Phosphatidylcholine and phosphatidylethanolamine species in human A549 lung cancer cells

A549 is a human lung adenocarcinoma line whose growth depends on persistently active NRF2, a transcription factor that drives antioxidant and metabolic genes. These cells carry a doxycycline-inducible shRNA against NRF2 and a luciferase control construct, and were left untreated. Phosphatidylcholines, phosphatidylethanolamines and their lyso forms were quantified by targeted flow-injection tandem mass spectrometry against internal standards. Without chromatography, the two chain assignments of each species come from fragment ions.

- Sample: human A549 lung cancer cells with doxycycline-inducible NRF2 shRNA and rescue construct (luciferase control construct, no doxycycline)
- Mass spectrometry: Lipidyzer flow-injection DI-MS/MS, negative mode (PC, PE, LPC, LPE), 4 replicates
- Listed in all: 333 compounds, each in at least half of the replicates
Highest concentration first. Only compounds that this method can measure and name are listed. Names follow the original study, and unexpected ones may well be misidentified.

PC 16:0_18:1; PE P-16:0_20:4; PE 18:0_20:4; PC 16:0_16:1; PE P-16:0_22:6; PC 18:1_18:1; PE P-18:0_20:4; PC 16:1_18:1; PC 18:0_18:1; PE P-18:1_20:4; PE P-16:0_18:1; PE P-16:0_20:3; PE 18:0_18:1; PE P-18:0_22:6; PE 18:1_20:4; PC 16:0_16:0; PE P-16:0_20:5; PE P-16:0_22:5; PC 16:0_18:2; PE 16:0_18:1; PE 18:1_18:1; PE P-18:1_22:6; PE 18:0_20:3; PC 16:0_20:4; PC 16:1_18:0; PE 18:0_22:6; PE P-16:0_22:4.
PE 16:0_20:4; PC 14:0_18:1; PC 18:1_18:2; PC 14:0_16:0; PE P-18:0_20:3; PE P-18:0_20:5; PE 18:0_20:5; PC 16:0_20:3; PE P-18:1_18:1; PE P-18:0_18:1; PC 16:0_18:0; PC 18:1_20:4; PE O-16:0_20:4; PE 18:1_22:6; PE P-16:0_18:2; PE P-18:1_20:3; PC 18:0_20:4; PE 18:1_16:1; PE P-16:0_16:1; PC 18:1_20:3; PE O-18:0_20:4; PE P-18:0_22:5; PE 18:0_18:2; PE P-18:1_20:5; PE O-16:0_22:6; PE 18:1_20:3; PC 18:0_18:2.
PC 14:0_16:1; PE 18:1_18:2; PC 16:0_22:6; PE 16:0_22:6; PE 16:0_16:1; PC 18:0_20:3; PE 18:0_18:0; PE P-18:1_22:5; PC 18:2_16:1; PE P-18:0_22:4; PE P-16:0_20:2; PE P-18:0_16:1; PC 16:0_20:2; LPC 16:0; PE P-18:0_18:2; PE 18:1_20:5; PC 18:1_22:6; PE P-18:1_16:1; PE O-18:0_18:1; PE O-18:0_22:6; PC 16:0_20:1; PE 18:0_22:5; PC 18:1_20:2; PE 16:0_20:3; PC 17:0_18:1; PC 18:0_22:6; PC 16:0_22:5.
PE O-16:0_22:5; PE 16:0_18:2; LPC 18:0; PE P-18:1_18:2; PC 15:0_18:1; PE O-16:0_18:1; PE 18:0_16:1; PC 18:1_20:1; PE P-18:1_16:0; PC 14:0_18:0; PE P-18:1_22:4; PE 17:0_18:1; PE 18:0_22:4; PC 16:0_20:5; PE P-16:0_18:3; PC 15:0_16:1; PC 17:0_16:1; PE 18:1_22:5; PE O-16:0_20:3; PC 16:0_18:3; PE P-16:0_20:1; PE 18:2_20:4; PE O-16:0_20:5; LPC 18:1; PE P-18:0_16:0; PE 17:0_20:4; PC 12:0_18:0.
PC 16:0_22:4; PC 18:0_18:0; PE 18:0_20:2; PE 18:2_16:1; PE P-16:0_16:0; PC 18:1_20:5; PC 18:1_22:5; PC 18:1_18:3; PE 16:0_20:5; PE 18:1_20:2; PE O-18:0_20:3; PE O-18:0_16:1; PE 16:0_22:5; PE O-16:0_22:4; PE O-18:0_20:5; PC 18:0_20:2; PC 18:0_20:5; PC 18:0_22:5; PE P-16:0_18:0; PE O-18:0_16:0; PE P-18:0_20:2; PE 18:1_22:4; PC 18:1_20:0; PE P-18:2_20:4; PE O-18:0_22:5; PC 18:1_22:4; PC 14:0_18:2.
PE P-18:1_20:2; PC 12:0_18:1; PE 18:0_18:3; LPE 18:0; PE P-16:0_22:2; PE P-18:0_18:3; PE 18:0_16:0; PE 18:2_22:6; PC 16:0_14:1; PC 18:2_20:4; PE 18:0_17:0; PE 16:0_22:4; PE 14:0_18:1; PE 18:1_20:1; PC 14:0_20:4; PC 18:0_22:4; PC 18:0_18:3; PC 14:0_14:0; PE P-16:1_18:1; PE O-18:0_18:2; PE 18:0_15:0; PC 18:0_20:1; PE O-18:0_22:4; PE 16:0_20:2; PE O-16:0_16:1; PE P-18:1_18:3; PE 18:1_18:3.
PE 16:0_16:0; PE 17:0_16:1; PC 12:0_16:0; PC 18:2_20:3; PE O-16:0_18:2; PE P-18:0_20:1; PE P-16:0_22:1; PE P-18:0_18:0; PC 14:1_18:1; PE 15:0_18:1; PC 14:0_20:3; PC 16:1_20:0; PE P-18:2_22:6; PE 18:0_20:1; PC 18:2_18:2; PE 18:1_14:1; PE P-18:1_20:1; LPE 18:1; PE 18:2_20:3; LPC 16:1; PC 16:0_22:1; PE 16:0_17:0; PE 17:0_20:3; PE P-18:1_18:0; PC 14:0_20:1; PE O-16:0_20:2; PC 18:2_22:6.
PE 17:0_22:6; PE O-16:0_20:1; PC 16:0_22:2; PE 18:1_22:0; PC 14:0_22:6; PE O-16:0_16:0; PC 18:0_20:0; PE 18:2_20:5; PC 18:2_20:1; PC 17:0_18:2; PC 14:0_20:2; PC 17:0_20:4; PE P-18:0_22:2; PE 17:0_22:5; PC 18:2_20:2; PE 17:0_18:2; PE 16:0_18:3; PE O-18:0_20:2; PE P-14:0_18:1; PE 18:2_18:2; PC 17:0_20:3; PE 16:0_20:1; PC 20:0_20:4; PE 14:0_20:4; PE P-18:1_22:2; PC 18:1_22:1; PC 14:1_18:0.
PC 15:0_18:2; PE 17:0_20:5; LPC 17:0; PE 18:2_22:5; PE 14:0_16:1; PE P-18:0_22:1; PC 18:1_22:2; LPE 16:0; PE O-18:0_18:0; PE 15:0_16:0; PC 14:1_17:0; PC 12:0_16:1; PE O-18:0_20:1; PE 15:0_22:5; PE O-16:0_22:2; PC 14:0_22:5; PE 18:0_22:2; PC 18:2_22:5; PE 17:0_22:4; PC 18:2_20:0; PC 18:2_20:5; PE 14:0_22:6; PE P-18:1_22:1; PC 14:0_20:5; PC 15:0_20:4; PE 18:2_20:2; PE 17:0_20:2.
PC 14:0_22:4; PE 18:1_22:2; PE O-16:0_18:3; PE 18:1_22:1; PC 15:0_20:3; PE O-16:0_22:1; LPC 18:2; PE 14:0_16:0; PC 18:2_18:3; PE 18:2_22:4; PC 20:0_20:3; PE O-16:0_18:0; PC 15:0_14:1; PC 18:2_22:4; PE O-18:0_18:3; PE 18:0_14:0; PE 15:0_20:4; PE P-18:2_18:2; PC 17:0_22:6; PE P-16:0_14:1; PE 15:0_16:1; LPE 20:4; PE 17:0_22:2; PE 18:0_14:1; PC 17:0_22:5; PC 18:0_22:1; PC 14:0_18:3.
PC 16:0_18:4; PE 14:0_18:2; PE 18:2_14:1; PE 18:2_20:1; PC 15:0_22:6; PE O-18:0_22:2; PC 12:0_20:4; LPE 16:1; PC 18:0_22:2; PE 14:0_20:3; PE 15:0_22:6; PC 14:1_20:0; PE 18:0_18:4; PC 15:0_22:5: seen in 3 of 4; PC 12:0_18:2; LPE 20:3; LPC 20:3; PE 15:0_22:2: seen in 3 of 4; LPC 20:1; PE O-18:0_22:1; LPC 20:4; PE 15:0_22:4: seen in 3 of 4; PE 17:0_22:1: seen in 3 of 4; LPC 14:0; PE 16:0_22:2; PC 12:0_20:1; PC 17:0_20:5: seen in 3 of 4.
PE P-16:0_18:4; PC 14:0_14:1; LPC 15:0; PE P-18:0_14:1; PC 18:0_18:4; PC 18:2_14:1; PE 18:2_18:3; PE 14:1_16:0; LPE 20:1; PE P-14:0_18:0; LPC 20:2; PC 14:0_22:1; PE P-18:0_18:4; PE 16:0_22:1; PE P-18:1_14:1; PC 14:0_22:2: seen in 3 of 4; PC 12:0_20:3: seen in 3 of 4; PE 18:1_18:4; PC 18:2_22:1; PC 20:0_20:2; LPE 18:2; LPE 17:0; PE 14:0_20:2; PC 18:1_18:4: seen in 2 of 4; PC 15:0_18:3: seen in 2 of 4; LPE 20:2; PC 12:0_20:2: seen in 2 of 4.
PC 20:0_18:3: seen in 2 of 4; PE 18:2_22:1; PE 14:0_20:1; LPC 20:0; LPE 15:0; LPE 20:0; LPE 22:4; LPE 22:5; LPE 22:6: seen in 2 of 4.

Phosphatidylcholine with palmitate and oleate (PC 16:0_18:1) ranks first, followed by the ethanolamine plasmalogen PE P-16:0_20:4. Other plasmalogens (PE P-) carrying arachidonic (20:4) or docosahexaenoic (22:6) acid are also among the most abundant species. Lysophospholipids such as LPC 16:0 rank well below the major diacyl species.